**Probable plastid-lipid-associated protein 12, chloroplastic (PAP12), Arabidopsis thaliana**

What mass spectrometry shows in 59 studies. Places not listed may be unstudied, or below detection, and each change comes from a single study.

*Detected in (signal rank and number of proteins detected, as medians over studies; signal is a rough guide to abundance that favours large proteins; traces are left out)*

- rosette — no. 610 of 3800 (3 studies, 600 to 640)
- leaf epidermis (Arabidopsis thaliana with Fusarium graminearum) — no. 740 of 3600 (1 study)
- shoot — no. 920 of 4400 (5 studies, 460 to 1600)
- leaf — no. 730 of 2800 (10 studies, middle half 690 to 1100)
- leaf epidermis — no. 1100 of 3700 (1 study)
- seedling — no. 1300 of 3900 (18 studies, middle half 770 to 1600)
- root — no. 1800 of 5700 (6 studies, 800 to 2400)
- seedling (Arabidopsis thaliana with Actinacidiphila cocklensis) — no. 1200 of 2400 (1 study)
- seedling (Arabidopsis thaliana with Actinacidiphila bryophytorum) — no. 1200 of 2400 (1 study)
- whole plant — no. 2100 of 4600 (5 studies, 920 to 4100)
- cell suspension culture — no. 2600 of 4800 (1 study)
- cultured cells — no. 2700 of 5100 (2 studies, 930 to 4600)
- seed — no. 5100 of 7800 (1 study)

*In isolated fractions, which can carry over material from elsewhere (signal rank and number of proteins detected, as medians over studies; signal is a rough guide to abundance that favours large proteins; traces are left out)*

- shoot, thylakoids — no. 170 of 2600 (1 study)
- chloroplasts — no. 250 of 3700 (1 study)
- thylakoid, stroma lamellae — no. 93 of 410 (1 study)
- leaf, thylakoid membranes — no. 200 of 1100 (3 studies, 160 to 210)
- leaf, chloroplasts — no. 230 of 1400 (1 study)
- leaf apoplast, apoplastic fluid — no. 520 of 1800 (1 study)

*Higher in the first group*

- whole seedlings of Arabidopsis thaliana Col-0 grown 3 days in the dark; 72 h white light vs 0 h (etiolated): 4-fold (n=3)
- whole seedlings of Arabidopsis thaliana Col-0 grown 3 days in the dark; 96 h white light vs 0 h (etiolated): 4.8-fold (n=3)
- Arabidopsis thaliana cell suspension cultures; light-grown vs dark-grown: 1.7-fold (n=4)
- Arabidopsis thaliana Col-0 plants; carbon starvation vs control with carbon: 3-fold (n=4)
- Arabidopsis thaliana plants; carbon starvation vs control with carbon, in atg5 knockout: 1.7-fold (n=4)

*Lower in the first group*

- Arabidopsis thaliana suspension cell cultures; phosphate vs phosphate-starved: 2.7-fold (n=4)
- Arabidopsis thaliana suspension cell cultures; phosphate vs phosphite: 2.1-fold (n=4)
- rosette leaves of Arabidopsis thaliana Col-0 plants; combined high light and chilling stress (72 h) vs control conditions, in Col-0: 1.6-fold (n=3)
- leaves of mature rosette of Arabidopsis thaliana; ciaf1-1 mutant vs wild type Col-0: 1.3-fold (n=2)
- rosette leaves of hydroponically grown Arabidopsis thaliana Col-0 plants; simultaneous copper and iron deficiency vs control: 1.5-fold (n=4)
- leaves of 28-day-old Arabidopsis thaliana plants; pNHP1 line vs wild type: 1.5-fold (n=3)
- leaves of 28-day-old Arabidopsis thaliana plants; pNHP2 line vs wild type: 1.6-fold (n=3)
- 3-day-old Arabidopsis thaliana seedlings; bpg2 mutant with heterozygous uS10c deletion vs wild type: 1.8-fold (n=3)
- 6-day-old Arabidopsis thaliana Col-0 seedlings; lincomycin vs untreated, in Col-0: quantified only in Col-0 control (n=3)
- whole Arabidopsis thaliana plants; var1-1 mutant vs wild type, under cold stress at 12 °C: 1.5-fold (n=3)
- shoots of 14-day-old Arabidopsis thaliana seedlings grown on MS Gelzan plates; proUBQ10::sfGFP-MfnG (OMY-producing) vs wild type: 1.7-fold (n=3)
- Arabidopsis thaliana Col-0 plants; nitrogen starvation vs control with nitrogen: 1.6-fold (n=4)
- Arabidopsis thaliana plants; nitrogen starvation vs control with nitrogen, in atg5 knockout: 2.2-fold (n=4)
- Arabidopsis thaliana plants; nitrogen starvation vs control with nitrogen, in atg7 knockout: 2.3-fold (n=4)
- Arabidopsis thaliana plants; nitrogen starvation vs control with nitrogen, in atg8 nine-gene mutant: 2.4-fold (n=4)

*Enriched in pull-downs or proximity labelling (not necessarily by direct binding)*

- streptavidin pull-downs of mitochondria from Arabidopsis thaliana root cell cultures; MTF BirA mitochondrial pull-down vs wild-type control pull-down: 2.3-fold (n=3)
- shoots of 3-week-old Arabidopsis thaliana seedlings; 5PCP-InsP5 bead pull-down vs control beads: quantified only in InsP7 analog beads (n=2)